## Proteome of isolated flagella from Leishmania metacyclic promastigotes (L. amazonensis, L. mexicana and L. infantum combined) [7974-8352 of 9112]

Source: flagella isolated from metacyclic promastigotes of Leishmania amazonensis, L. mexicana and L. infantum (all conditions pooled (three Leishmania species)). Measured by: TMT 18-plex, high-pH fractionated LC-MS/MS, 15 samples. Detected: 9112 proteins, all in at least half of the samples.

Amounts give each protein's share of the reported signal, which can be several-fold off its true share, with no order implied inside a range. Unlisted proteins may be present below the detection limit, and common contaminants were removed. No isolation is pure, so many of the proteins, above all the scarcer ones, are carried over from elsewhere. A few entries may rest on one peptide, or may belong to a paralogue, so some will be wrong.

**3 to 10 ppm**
153; A0A088DLD8 (Twinfilin); bt1 (Biopterin transporter); CGC20_10475 (Nucleolar GTP-binding protein 1); CGC20_11590 (Histone-binding protein RBBP4 or subunit C of CAF1 complex family protein); CGC20_1240 (Uncharacterized protein); CGC20_13255 (Uncharacterized protein); CGC20_14555 (PGAP1-like family protein); CGC20_14790 (DDB1- and CUL4-associated factor 13); CGC20_16630 (40S ribosomal protein S15, putative); CGC20_17415 (Hypothetical_protein_conserved); CGC20_19105 (ABC1 family protein); CGC20_19850 (Staphylococcal_nuclease_homologue_putative/Pfam:P F00565); CGC20_21275 (Uncharacterized protein); CGC20_22235 (Ribosomal protein L1p/L10e family protein); CGC20_23620 (Uncharacterized protein); CGC20_24485 (Iron only hydrogenase large subunit, C-terminal domain family protein); CGC20_24490 (Dual specificity phosphatase, catalytic domain family protein); CGC20_25515 (Thioredoxin-like family protein); CGC20_26695 (DnaJ C terminal domain family protein); CGC20_27455 (Oxidation resistance protein 1); CGC20_28740 (Short chain dehydrogenase family protein); CGC20_2925 (Uncharacterized protein); CGC20_29385 (Uncharacterized protein); CGC20_30760 (Tubulin-tyrosine ligase family protein); CGC20_32180 (Sucrose-6-phosphate hydrolase); CGC20_32605 (GNAT acetyltransferase family protein); CGC20_32825 (Hypothetical_protein_conserved); CGC20_3285 (Uncharacterized protein).
CGC20_34375 (Emp24/gp25L/p24 family/GOLD protein); CGC20_36350 (Hypothetical_protein_conserved); CGC20_37600 (Acyltransferase family protein); CGC20_37935 (Uncharacterized protein); CGC20_39605 (RNA recognition motif family protein); CGC20_4600 (Methylmalonyl-CoA epimerase); CGC20_4785 (Pseudouridylate_synthase-like_protein/GeneDB:LmjF.26.0420); CGC20_4955 (Hsp70 family protein); CGC20_5175 (WD domain, G-beta repeat family protein); CGC20_9020 (Hypothetical_protein_conserved); CGC20_9655 (Phosphatidylethanolamine N-methyltransferase); CGC21_11920 (Uncharacterized protein); CGC21_14910 (Uncharacterized protein); CGC21_14935 (Uncharacterized protein); CGC21_15010 (KIF-binding protein); CGC21_18815 (Dynein axonemal assembly factor 10); CGC21_28385 (Transmembrane 9 superfamily member); CGC21_29860 (Conserved oligomeric Golgi complex subunit 1); CGC21_31965 (DnaJ domain family protein); CGC21_3820 (Uncharacterized protein); CGC21_6855 (TRAPP II complex subunit family protein); CGC21_9345 (50S ribosome-binding GTPase family protein); CUR178_01063 (Pentacotripeptide-repeat region of PRORP domain-containing protein); CUR178_01387 (Uncharacterized protein); CUR178_03114 (Alcohol dehydrogenase iron-type/glycerol dehydrogenase GldA domain-containing protein); CUR178_06379 (Protein kinase domain-containing protein); CUR178_06599 (Uncharacterized protein); CUR178_06940 (Lanosterol 14-alpha-demethylase); CUR178_07672 (Glutaminyl cyclase).
GH5_00469 (Uncharacterized protein); GH5_05611 (DNA-directed DNA polymerase family A palm domain-containing protein); GH5_05940 (Uncharacterized protein); GH5_06796 (Uncharacterized protein); GH5_07062 (Uracil-DNA glycosylase); JIQ42_01530 (Probable eukaryotic initiation factor 4A); JIQ42_01861 (Uncharacterized protein); JIQ42_02071 (Dynein axonemal intermediate chain 4); JIQ42_03702 (C2HC/C3H-type domain-containing protein); JIQ42_04122 (Paraflagellar rod component); JIQ42_04459 (Uncharacterized protein); JIQ42_04544 (Abnormal spindle-like microcephaly-associated protein ASH domain-containing protein); JIQ42_04946 (Cyclin N-terminal domain-containing protein); JIQ42_05293 (Uncharacterized protein); JIQ42_05832 (Uncharacterized protein); JIQ42_08445 (Dymeclin); L1648.04 (Uncharacterized protein L1648.04); L8530.02 (Uncharacterized protein L8530.02); LBRM2904_10.0790 (Leishmanolysin); LBRM2904_14.0680 (Elongation of fatty acids protein); LBRM2904_30.0740 (Hypothetical_protein); LBRM2904_31.2560 (Serine/threonine-protein phosphatase); LBRM2904_32.3860 (3-hydroxyisobutyryl-CoA hydrolase); LBRM_16_0600 (Carbamoyl-phosphate synthase); LBRM_19_0480 (Membrane-associated protein); LBRM_20_3470 (Small nuclear ribonucleoprotein Sm D3); LBRM_26_0370 (Spindle pole body component); LBRM_26_0460 (Transmembrane protein); LBRM_30_0290 (LIM zinc-binding domain-containing protein).
LBRM_35_1780 (Clathrin heavy chain); LBRM_35_5240 (Delta tubulin); LDBPK_211370 (Hypothetical_protein_conserved); LDBPK_261450 (Farnesyltransferase beta subunit); LDBPK_280630 (Uncharacterized protein); LDBPK_290630 (C2H2-type domain-containing protein); LDBPK_352720 (Heat shock factor binding protein 1, putative); LDBPK_361500 (N-terminal region of Chorein, a TM vesicle-mediated sorter family protein); LDBPK_362900 (Nodulin-like/Major Facilitator Superfamily, putative); LdCL_010006300 (Uncharacterized protein); LdCL_100013600 (Flagellar glycoprotein-like protein); LdCL_140013000 (Elongation of fatty acids protein); LdCL_140013600 (Uncharacterized protein); LdCL_140015500 (Mitochondrial DNA polymerase I protein C, putative); LdCL_150006900 (Cytochrome b5-like Heme/Steroid binding domain containing protein, putative); LdCL_220006800 (RING-type domain-containing protein); LdCL_230018900 (BAR domain family protein); LdCL_270027600 (sn-1-specific diacylglycerol lipase); LdCL_290033000 (Uncharacterized protein); LdCL_320033300 (Uncharacterized protein); LdCL_330009700 (Integral membrane protein); LdCL_330030900 (mannosyl-glycoprotein endo-beta-N-acetylglucosaminidase); LdCL_330039200 (Uncharacterized protein); LDHU3_16.1250 (Stealth protein CR3 conserved region 3 domain-containing protein); LDHU3_18.1680 (Hypothetical_protein_conserved); LDHU3_20.0980 (Tubulin/FtsZ_family_putative/GeneDB:LmjF.20.0780); LDHU3_21.0290 (Actin-like_protein_putative/GeneDB:LmjF.21.0230); LDHU3_25.0560 (Kringle_domain_containing_protein_putative/Pfam:P F00051); LDHU3_27.1950 (Hypothetical_protein_conserved).
LDHU3_27.2610 (Hypothetical_protein_conserved); LDHU3_28.0590 (Carbonic_anhydrase-like_protein/GeneDB:LmjF.28.04 80); LDHU3_28.3500 (Protein RFT1 homolog); LDHU3_29.1430 (Hypothetical_protein_conserved); LDHU3_31.1700 (Hypothetical_protein_conserved); LDHU3_34.2450 (Hypothetical_protein_conserved); LDHU3_36.6370 (Hypothetical_protein_conserved); LgM4147LRVhigh.03.00080.00230 (Transmembrane protein); LgM4147LRVhigh.05.00150.00270 (Tudor domain-containing protein); LgM4147LRVhigh.07.00210.00550 (Dynein heavy chain linker domain-containing protein); LgM4147LRVhigh.08.00260.00120 (Dpy-30 motif containing protein); LgM4147LRVhigh.11.00360.00220 (Uncharacterized protein); LgM4147LRVhigh.22.01050.00150 (Uncharacterized protein); LgM4147LRVhigh.25.01220.00600 (ATP synthase subunit e, mitochondrial); LgM4147LRVhigh.26.01270.00040 (Uncharacterized protein); LgM4147LRVhigh.28.01530.00450 (Uncharacterized protein); LgM4147LRVhigh.28.01530.01070 (Cilia- and flagella-associated protein 52); LgM4147LRVhigh.28.01550.01490 (Putative cytochrome oxidase assembly protein-like protein); LgM4147LRVhigh.30.01691.00270 (formate--tetrahydrofolate ligase); LgM4147LRVhigh.32.01880.00620 (Ubiquitin hydrolase, putative,cysteine peptidase,Clan CA, family C19, putative); LINF_010005300 (Hypothetical_protein_-_conserved); LINF_050017400 (Protein_phosphatase_type_1_regulator-like_protein); LINF_060014500 (Medium-chain specific acyl-CoA dehydrogenase, mitochondrial); LINF_090017900 (MSP_(Major_sperm_protein )_domain_containing_protein_-__putative); LINF_150015600 (Hypothetical_protein); LINF_160009200 (Hypothetical_protein_-_conserved); LINF_160013200 (Hypothetical_protein_-_conserved); LINF_170011000 (Hypothetical_protein_-_conserved); LINF_180005300 (RNA-binding_protein_27_-_putative).
LINF_190012100 (Hypothetical_protein_-_conserved); LINF_220008600 (Hypothetical_protein_-_conserved); LINF_260020800 (Hypothetical_protein_-_conserved); LINF_260023500 (Hypothetical_protein_-_conserved); LINF_270018400 (RING-type E3 ubiquitin transferase); LINF_270030200 (Acyl-CoA_oxidase_-_putative); LINF_280018200 (p450_reductase_-_putative); LINF_290008300 (Putative_GTPase_activating_protein_for_Arf_-_putative); LINF_300031500 (Hypothetical_protein_-_conserved); LINF_310005700 (Hypothetical_protein_-_conserved); LINF_310005900 (N(6)-L-threonylcarbamoyladenine synthase); LINF_320010000 (Hypothetical_protein_-_conserved); LINF_320026800 (Cytidylyltransferase_-_putative); LINF_340015300 (Hypothetical_protein_-_conserved); LINF_350009900 (Hypothetical_protein_-_conserved); LINF_360023800 (Hypothetical_protein_-_conserved); LINF_360049600 (TatD_related_DNase_-_putative); LINF_360062500 (Hypothetical_protein_-_conserved); LINJ_15_0920 (Uncharacterized protein); LINJ_21_1920 (Uncharacterized protein); LINJ_28_0520 (Saccharopine dehydrogenase NADP binding domain-containing protein); LINJ_28_1060 (Uncharacterized protein); LINJ_28_1260 (V-type proton ATPase proteolipid subunit); LINJ_28_1610 (DUF423-domain-containing protein); LINJ_30_3220 (Uncharacterized protein); LINJ_31_1950 (Uncharacterized protein); LINJ_32_0310 (Uncharacterized protein); LINJ_34_1340 (3'-5' exonuclease); LINJ_34_2840 (Uncharacterized protein).
LINJ_35_0940 (Uncharacterized protein); LINJ_35_2770 (Uncharacterized protein); LINJ_35_4180 (Uncharacterized protein); LINJ_36_4770 (Related to elongation factor-2 kinase efk-1b isoform-like protein); LMJF_03_0210 (Protein kinase domain-containing protein); LMJF_03_0790 (Uncharacterized protein); LMJF_05_1060 (Putative ATPase); LMJF_07_0170 (Protein kinase domain-containing protein); LMJF_07_0980 (Putative RNA binding protein); LMJF_09_0140 (E3 ubiquitin-protein ligase CHFR); LMJF_09_1090 (protein-synthesizing GTPase); LMJF_11_0400 (Tubulin-tyrsoine ligase-like protein); LMJF_13_0930 (Glycosyltransferase family-like protein); LMJF_13_1080 (Uncharacterized protein); LMJF_14_0150 (Putative 60S ribosomal protein); LMJF_18_0900 (Putative dolichyl-P-Man:GDP-ManGlcNAc2-PP-dolichyl beta-1,4-mannosyltransferase); LMJF_19_0280 (Putative sarcoplasmic reticulum glycoprotein); LMJF_20_0840 (Cytochrome c oxidase assembly factor-like protein); LMJF_21_1770 (ATP synthase subunit gamma, mitochondrial); LMJF_23_0820 (SET domain-containing protein); LMJF_26_1100 (Uncharacterized protein); LMJF_27_0380 (Putative nucleoporin); LMJF_27_0840 (Mitochondrial RNA binding complex 1 subunit); LMJF_28_2850 (F-box domain-containing protein); LMJF_29_0590 (DNA 3'-5' helicase); LMJF_30_0050 (MATH domain-containing protein); LMJF_30_1240 (Putative calcium-binding protein); LMJF_32_0150 (U3 small nucleolar RNA-associated protein 14); LMJF_33_0590 (BRE1 E3 ubiquitin ligase).
LMJF_33_1830 (dual-specificity kinase); LMJF_34_0750 (Uncharacterized protein); LMJF_34_3090 (Phosphatidylinositol-4-phosphate-5-kinase-likep ro tein); LMJF_35_3890 (Calmodulin-like protein); LMJF_36_2140 (5'-nucleotidase); LMJF_36_4895 (Putative exosome-associated protein 4); LMJF_36_6380 (Rib72 protein-like protein); LMJF_36_6770 (AP complex subunit beta); LMXM_01_0200 (Phosphotyrosine protein phosphatase I domain-containing protein); LMXM_03_0220 (Uncharacterized protein); LMXM_04_0520 (Putative huntingtin interacting protein (HIP)); LMXM_05_0450 (SKP1 component POZ domain-containing protein); LMXM_05_0770 (Uncharacterized protein); LMXM_05_0800 (MYND zinc finger (ZnF) domain-like protein); LMXM_05_0820 (DUF2428 domain-containing protein); LMXM_06_0390 (Uncharacterized protein); LMXM_06_1190 (Thioredoxin domain-containing protein); LMXM_07_0090 (Methionine synthase); LMXM_08_0800 (Putative amastin-like protein); LMXM_08_1140 (Suppressive immunomodulating factor); LMXM_09_0390 (Uncharacterized protein); LMXM_09_0720 (Putative cleavage and polyadenylation specificity factor 30 kDa subunit); LMXM_09_0850 (Ras family protein-like protein); LMXM_09_1220 (Putative AAA family ATPase); LMXM_10_0580 (Chromatin assembly factor 1 subunit A); LMXM_10_0690 (HEAT repeat-containing protein 1); LMXM_11_0650 (Nodulin-like domain-containing protein); LMXM_12_0150 (Putative leucine-rich repeat protein); LMXM_12_1160 (SMP-LTD domain-containing protein).
LMXM_13_0790 (Cytoplasmic tRNA 2-thiolation protein 2); LMXM_14_0570 (Uncharacterized protein); LMXM_15_0050 (NADH-cytochrome b5 reductase); LMXM_15_0210 (CFA20 domain-containing protein); LMXM_15_0670 (Pre-rRNA-processing protein Ipi1 N-terminal domain-containing protein); LMXM_15_0760 (ABC1 transporter-like protein); LMXM_15_0940 (Uncharacterized protein); LMXM_16_0310 (tRNA (guanine(37)-N1)-methyltransferase); LMXM_16_0380 (Putative tubulin tyrosine ligase); LMXM_16_1570 (SMP-LTD domain-containing protein); LMXM_17_0740 (VASt domain-containing protein); LMXM_17_0980 (Mak10 subunit, NatC N(Alpha)-terminal acetyltransferase); LMXM_18_0490 (Potassium channel tetramerisation-type BTB domain-containing protein); LMXM_18_1330 (ethanolamine-phosphate cytidylyltransferase); LMXM_19_0270 (C3H1-type domain-containing protein); LMXM_19_0410 (Proteasome maturation factor UMP1); LMXM_19_1430 (PIH1 N-terminal domain-containing protein); LMXM_21_0050 (Putative syntaxin); LMXM_21_1100 (Transcription factor IIIC subunit 5 HTH domain-containing protein); LMXM_21_1140 (Uncharacterized protein); LMXM_21_1360 (Uncharacterized protein); LMXM_22_0640 (RAVE complex protein Rav1 C-terminal domain-containing protein); LMXM_22_1390 (Uncharacterized protein); LMXM_23_1010 (Uncharacterized protein); LMXM_23_1400 (Putative Ran-binding protein); LMXM_23_1590 (Oxidoreductase-like protein); LMXM_23_1750 (Vesicle transport v-SNARE N-terminal domain-containing protein); LMXM_24_0750 (FCP1 homology domain-containing protein); LMXM_24_0810 (2'-phosphotransferase).
LMXM_24_1100 (RNA helicase); LMXM_25_1530 (Uncharacterized protein); LMXM_25_1800 (Uncharacterized protein); LMXM_25_1840 (Uncharacterized protein); LMXM_25_1990 (Protein kinase domain-containing protein); LMXM_26_0780 (RRM domain-containing protein); LMXM_26_0980 (non-specific serine/threonine protein kinase); LMXM_26_1130 (Uncharacterized protein); LMXM_26_1880 (DUF4460 domain-containing protein); LMXM_26_1980 (Flagellar attachment zone protein 1 conserved domain-containing protein); LMXM_26_2180 (ARID domain-containing protein); LMXM_26_2610 (FAD-binding domain-containing protein); LMXM_27_0020 (Transmembrane protein 67); LMXM_27_2350 (Vesicle-associated membrane protein (Vamp),putative); LMXM_28_0520 (Aurora kinase); LMXM_28_1080 (Uncharacterized protein); LMXM_28_1640 (HTH OST-type domain-containing protein); LMXM_28_1870 (Methyltransferase); LMXM_28_2140 (Adenine DNA glycosylase); LMXM_28_2450 (FG-GAP repeat protein); LMXM_28_2550 (MYND-type domain-containing protein); LMXM_29_0330 (TBC1 domain family member 23); LMXM_29_2300 (Uncharacterized protein); LMXM_29_2550 (Putative heat shock 70-related protein 1, mitochondrial); LMXM_30_1260 (Dynein heavy chain coiled coil stalk domain-containing protein); LMXM_30_1390 (Uncharacterized protein); LMXM_30_2510 (Ferredoxin, 2fe-2s-like protein); LMXM_30_2920 (Inositol polyphosphate 1-phosphatase); LMXM_31_0760 (Putative cyclin 9).
LMXM_31_1240 (PTHB1 N-terminal domain-containing protein); LMXM_31_1620 (Uncharacterized protein); LMXM_31_2070 (Cytidyltransferase-like domain-containing protein); LMXM_31_2250 (Uncharacterized protein); LMXM_31_3180 (Mitochondrial RNA binding protein); LMXM_31_3470 (Putative RNA-binding, protein); LMXM_32_1900 (Charged multivesicular body protein 1a); LMXM_32_2200 (Uncharacterized protein); LMXM_32_2570 (Putative aminopeptidase); LMXM_32_2780 (BEACH domain-containing protein); LMXM_33_0900 (E2 ubiquitin-conjugating enzyme); LMXM_33_1245 (Uncharacterized protein); LMXM_33_2300 (Uncharacterized protein); LMXM_33_3840 (F-box domain-containing protein); LMXM_34_0630 (RRM domain-containing protein); LMXM_34_0840 (Nuclear transmembrane protein); LMXM_34_1390 (OTU domain-containing protein); LMXM_34_3470 ([acyl-carrier-protein] S-malonyltransferase); LMXM_34_3970 (SP-RING-type domain-containing protein); LMXM_36_1860 (Uncharacterized protein); LMXM_36_2670 (Calcineurin-like phosphoesterase domain-containing protein); LMXM_36_3040 (Putative pre-mRNA branch site protein p14); LMXM_36_3220 (Basal body component); LMXM_36_3870 (Leucine-rich repeat protein); LMXM_36_4640 (Peptidase S9 prolyl oligopeptidase catalytic domain-containing protein); LMXM_36_5250 (Uncharacterized protein); LMXM_36_5550 (Uncharacterized protein); LMXM_36_5750 (TRUD domain-containing protein); LMXM_36_6170 (Uncharacterized protein).
LMXM_36_6890 (Putative nuclear pore complex protein (NUP155)); LPMP_060350 (glutamine synthetase); LPMP_141390 (GOLD domain-containing protein); LPMP_160190 (Uncharacterized protein); LPMP_180570 (Abnormal spindle-like microcephaly-associated protein ASH domain-containing protein); LPMP_181420 (Guanine nucleotide-binding protein subunit beta-like protein); LPMP_241060 (DNAJ domain protein, putative); LSCM1_00518 (Uncharacterized protein); LSCM1_00880 (AAA+ ATPase domain-containing protein); LSCM1_00984 (RNA helicase); LSCM1_01294 (FMN-dependent dehydrogenase domain-containing protein); LSCM1_01396 (Uncharacterized protein); LSCM1_02270 (Uncharacterized protein); LSCM1_02547 (BRE1 E3 ubiquitin ligase); LSCM1_03096 (DNA-directed RNA polymerases I, II, and III subunit RPABC3); LSCM1_03929 (Kinesin motor domain-containing protein); LSCM1_03941 (Meiosis-specific nuclear structural protein 1); LSCM1_04039 (Methenyltetrahydrofolate cyclohydrolase); LSCM1_04596 (Uncharacterized protein); LSCM1_04705 (Kinesin motor domain-containing protein); LSCM1_04745 (2-oxoisovalerate dehydrogenase subunit alpha); LSCM1_05192 (Trichohyalin-plectin-homology domain-containing protein); LSCM1_05609 (Translation initiation factor beta propellor-like domain-containing protein); LSCM1_06917 (non-specific serine/threonine protein kinase); LSCM1_07309 (60S ribosomal protein L7a); LSCM1_07319 (Electron transfer flavoprotein-ubiquinone oxidoreductase); LSCM1_07681 (adenylate cyclase); LSCM1_07939 (Uncharacterized protein); LSCM1_08100 (Methyltransferase domain-containing protein).
LSCM4_00270 (Uncharacterized protein); LSCM4_01270 (JmjC domain-containing protein); LSCM4_04301 (protein-tyrosine-phosphatase); LSCM4_05646 (200 kDa antigen p200); LSCM4_07142 (EF-hand domain-containing protein); LtaPh_1015000 (LsmAD domain-containing protein); LtaPh_1016800 (Glycosyl hydrolase-like protein); LtaPh_1210900 (Proteophosphoglycan ppg4); LtaPh_1400900 (Calponin-homology (CH) domain-containing protein); LtaPh_1907400 (Snare protein, putative); LtaPh_1910200 (Lebercilin domain-containing protein); LtaPh_2119400 (Mitochondrial RNA binding complex 1 subunit); LtaPh_2302601 (ATP-binding cassette protein subfamily C, member 2, putative); LtaPh_2319600 (Pre-mRNA-splicing factor SYF1); LtaPh_2420000 (Uncharacterized protein); LtaPh_2609500 (Dynein heavy chain, putative); LtaPh_2721100 (D-lactate dehydrogenase (cytochrome)); LtaPh_2723300 (Uncharacterized protein); LtaPh_2823800 (Uncharacterized protein); LtaPh_2829000 (Dynein heavy chain, putative); LtaPh_2928800 (non-specific serine/threonine protein kinase); LtaPh_3003900 (TBC1 domain family member 23); LtaPh_3034000 (Calmodulin-related protein, putative); LtaPh_3036800 (Dynein regulatory complex subunit 3); LtaPh_3320100 (Small GTP-binding protein Rab18, putative); LtaPh_3432700 (D-aminoacyl-tRNA deacylase); LtaPh_3540500 (ATP-dependent RNA helicase); LtaPh_3658600 (Defective in cullin neddylation protein); LtaPh_9909901 (Sodium stibogluconate resistance protein, putative).
PRI1 (Putative mitochondrial DNA primase); Q963C2 (LORIEN).